## Macaca mulatta Bactericidal permeability-increasing protein (BPI)

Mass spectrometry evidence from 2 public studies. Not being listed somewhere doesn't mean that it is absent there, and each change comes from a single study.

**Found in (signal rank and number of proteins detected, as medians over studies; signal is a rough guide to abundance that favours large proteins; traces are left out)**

  spleen | rank 1100 of 6400 (1 study)
  seminal plasma | rank 580 of 1600 (1 study)
  lung | rank 1300 of 6200 (1 study)
  cecum | rank 4400 of 6500 (1 study)
  thymus | rank 4600 of 6800 (1 study)